== Alg1 (Chitobiosyldiphosphodolichol beta-mannosyltransferase) in Mus musculus ==

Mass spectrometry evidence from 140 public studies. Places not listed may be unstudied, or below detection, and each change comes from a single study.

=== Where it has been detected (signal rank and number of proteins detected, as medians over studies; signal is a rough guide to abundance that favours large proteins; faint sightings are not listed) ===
• kidney glomerulus  no. 790 of 8800 (1 study)
• cancer-associated fibroblasts  no. 1300 of 5500 (1 study)
• NSC-34 cells  no. 1600 of 6300 (1 study)
• cortical astrocytes  no. 1800 of 6500 (1 study)
• naive CD4+ T cells  no. 1500 of 3800 (1 study)
• N9 microglia  no. 1900 of 6300 (1 study)
• liver-recruited macrophages  no. 1700 of 4600 (1 study)
• full-grown oocytes  no. 1500 of 3400 (1 study)
• GT1-7 cells  no. 1700 of 3700 (1 study)
• Th17 cells  no. 2200 of 6000 (1 study)
• oocytes  no. 2000 of 4700 (2 studies, 1400 to 2600)
• 2-cell embryo  no. 1500 of 2200 (1 study)
• sperm  no. 2300 of 4200 (1 study)
• bone marrow-derived macrophages  no. 2800 of 6200 (3 studies, 2400 to 3800)
• lung fibroblasts  no. 3000 of 7100 (1 study)
• Neuro-2a cells  no. 3100 of 7200 (2 studies, 2900 to 3300)
• liver sinusoidal endothelial cells  no. 2900 of 6500 (1 study)
• activated CD4+ T cells  no. 2500 of 4600 (2 studies, 2000 to 3000)
• MH22a cells  no. 2900 of 6300 (1 study)
• spermatocytes  no. 3100 of 7000 (1 study)
• spinal cord macrophages  no. 3400 of 8400 (1 study)
• gonadal adipose tissue  no. 3100 of 6400 (1 study)
• Th2 cells  no. 3300 of 7200 (1 study)
• MII oocytes  no. 2900 of 5200 (3 studies, 1500 to 3100)
• BV-2 cells  no. 3600 of 8100 (1 study)
• calvarial osteoblasts  no. 2800 of 4800 (1 study)
• muscle  no. 2400 of 3500 (1 study)
• late 1-cell embryo  no. 3000 of 5200 (2 studies, 2900 to 3100)
• Hoxb8-derived macrophages  no. 3000 of 5100 (2 studies, 2300 to 3700)
• pancreatic islets  no. 3600 of 7200 (4 studies, 3000 to 4100)
• small intestine  no. 3600 of 6900 (1 study)
• Hepa 1-6 cells  no. 3800 of 7800 (1 study)
• striatum  no. 4000 of 8300 (2 studies, 3400 to 4500)
• Paneth cells (Mus musculus with Salmonella enterica)  no. 3000 of 4600 (1 study)
• MIN6 cells  no. 4000 of 8300 (1 study)
• cultured microglia  no. 3800 of 7000 (1 study)
• subcutaneous adipose tissue  no. 4200 of 8700 (1 study)
• visceral adipose tissue  no. 4200 of 8700 (1 study)
• cortical neurons  no. 3300 of 5400 (3 studies, 3300 to 4500)
• diaphragm  no. 3600 of 6100 (1 study)
• late 2-cell embryo  no. 3400 of 5200 (2 studies)
• spermatogonia  no. 4000 of 7300 (1 study)
• podocytes  no. 4000 of 7400 (1 study)
• immortalized bone marrow-derived macrophages  no. 3400 of 5100 (1 study)
• brain endothelial cells  no. 3500 of 5500 (3 studies, 2700 to 4200)
• glomeruli  no. 4700 of 9700 (1 study)
• prefrontal cortex  no. 3400 of 5100 (1 study)
• IMG microglial cells  no. 4200 of 7700 (2 studies, 3700 to 4700)
• spleen  no. 4100 of 7400 (2 studies, 2600 to 5700)
• pancreas  no. 4100 of 7400 (2 studies, 3700 to 4600)
• round spermatids  no. 3800 of 6100 (2 studies, 3300 to 4300)
• nucleus accumbens  no. 3600 of 5400 (1 study)
• CD8+ T cells  no. 4100 of 7100 (2 studies, 3900 to 4300)
• cortex  no. 4000 of 6700 (1 study)
• subcutaneous white adipose tissue  no. 3900 of 6100 (1 study)
• skin fibroblasts  no. 3600 of 5400 (1 study)
• microglia  no. 4300 of 7400 (3 studies, 3200 to 4700)
• thalamus  no. 4700 of 8800 (1 study)
• hippocampal neurons  no. 4500 of 8000 (1 study)
• large intestine  no. 4300 of 7300 (1 study)
• embryonic fibroblasts  no. 4300 of 7300 (8 studies, middle half 3800 to 4600)
• hepatocytes  no. 4400 of 7700 (2 studies, 4200 to 4700)
• NIH-3T3 cells  no. 4200 of 6800 (1 study)
• retina  no. 4500 of 7500 (2 studies, 4000 to 4900)
• preosteoclasts  no. 3900 of 5600 (1 study)
• embryonic stem cells  no. 4400 of 7200 (4 studies, 2400 to 4800)
• hippocampus  no. 4400 of 7200 (4 studies, 3900 to 4700)
• cerebral cortex  no. 4600 of 7800 (2 studies, 4500 to 4700)
• fibroblasts  no. 4600 of 7900 (1 study)
• lung  no. 4300 of 6800 (4 studies, 2900 to 5300)
• brown adipose tissue  no. 4600 of 7900 (1 study)
• γδT17 cells  no. 4100 of 6100 (1 study)
• kidney  no. 5400 of 11000 (1 study)
• pancreatic cancer cells  no. 4400 of 7100 (1 study)
• stomach  no. 4500 of 7400 (2 studies, 4200 to 4900)
• lymph node T cells  no. 4400 of 7000 (1 study)
• CD4+ T cells  no. 4500 of 7200 (2 studies, 4100 to 4900)
• bone marrow  no. 4700 of 7600 (2 studies, 3500 to 5800)
• forebrain  no. 4700 of 7600 (1 study)
• B cells  no. 4400 of 6800 (2 studies, 4200 to 4600)
• splenic red pulp macrophages  no. 4300 of 6400 (1 study)
• brain  no. 4700 of 7500 (6 studies, 3500 to 5800)
• testis  no. 4800 of 7800 (4 studies, 3300 to 7300)
• cytotoxic T cells  no. 4400 of 6600 (1 study)
• colon epithelial cells  no. 4600 of 6800 (3 studies, 3200 to 5000)
• B16-F10 cells  no. 4800 of 7400 (1 study)
• thoracic aorta  no. 4900 of 7900 (1 study)
• dorsal root ganglion  no. 5000 of 7900 (3 studies, 2400 to 5100)
• liver  no. 5100 of 8000 (8 studies, middle half 4600 to 5500)
• hematopoietic progenitor cells  no. 4600 of 6600 (1 study)
• primary neurons  no. 5500 of 9200 (1 study)
• gonadal white adipocytes  no. 5100 of 7600 (1 study)
• embryo head  no. 5000 of 7400 (1 study)
• colon  no. 5600 of 8800 (3 studies, 5100 to 5700)
• hepatoma cells  no. 6000 of 8600 (1 study)

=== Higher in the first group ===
• membrane fraction of bone marrow cells from INR leukemic mice co-cultured with bone marrow endothelial cells | Compound 27 Elovl1 inhibitor (7 days) vs vehicle | 1.7x (n=3)
• primary CD4+ T cells from mice transduced with an empty vector | CD3/CD28 activation for 24 h vs non-stimulated, empty vector | 2x (n=4)
• primary CD4+ T cells from mice transduced with an empty vector | CD3/CD28 activation for 48 h vs non-stimulated, empty vector | 2.8x (n=4)
• mouse embryonic fibroblasts and early iPSC colonies during reprogramming with Yamanaka factors | CYLD-deficient vs wild-type, day 3 of reprogramming | 1.6x (n=3)
• mouse embryonic fibroblasts and early iPSC colonies during reprogramming with Yamanaka factors | CYLD-deficient vs wild-type, day 4 of reprogramming | 1.5x (n=3)
• mouse EPP2 pancreatic cancer cells with doxycycline-induced Cas9 | Elp3 knockout vs control, both DMSO | 1.7x (n=5)
• mouse EPP2 pancreatic cancer cells with doxycycline-induced Cas9 | Ctu1 knockout vs control, both with 50 nM rapamycin | 1.8x (n=5)
• mouse EPP2 pancreatic cancer cells with doxycycline-induced Cas9 | Elp3 knockout vs control, both with 50 nM rapamycin | 1.9x (n=5)
• cytoplasmic fraction of livers from 3-month-old C57BL/6 mice | hepatocyte-specific Atg7 knockout vs control | 2.9x
• cultured primary mouse mast cells | IgE and IL-33 vs untreated | 1.9x (n=4)
• cultured primary mouse mast cells | IL-4 and IL-33 vs untreated | 2.6x (n=4)
• cultured primary mouse mast cells | IgE, IL-4 and IL-33 vs untreated | 2.4x (n=4)
• mouse NIH-3T3 fibroblasts | valinomycin vs vehicle | quantified only in Valinomycin (n=3)
• oocytes isolated from mouse ovaries | postnatal day 21 vs day 15 | 2x (n=6)
• pancreatic islets of female mice | beta-cell Vps41 knockout vs floxed control | 1.7x (n=3)
• right ventricle of mice | Pkp2 conditional knockout vs control | 1.4x (n=5)

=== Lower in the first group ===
• mouse oocytes and preimplantation embryos | 8-cell embryo vs 4-cell embryo | 2x (n=3)
• primary B cells from mouse lymph nodes | activated vs naive | 3.4x (n=3)
• B cells purified from lymph nodes of adult C57BL/6 mice | anti-IgM + anti-CD40 + IL-4 (40 h) vs naive | 1.6x (n=3)
• B cells purified from lymph nodes of adult C57BL/6 mice | anti-IgM + IL-4 (40 h) vs naive | 1.8x (n=3)
• blastocysts from C57BL/6J female x PWK/PhJ male mice, cultured in vitro from 8-cell embryos vs full-grown oocytes of C57BL/6J female mice | blastocyst vs full-grown oocyte | 5.3x (n=2)
• mouse Hepa1-6 hepatoma cells | 6-AN/Cys@ZIF-8 (24 h) vs untreated | 1.9x (n=4)
• oocytes isolated from mouse ovaries | postnatal day 15 vs day 10 | 1.8x (n=6)
• sorted male germ cells from mouse testis | round spermatids vs late diplotene spermatocytes | 1.5x (n=3)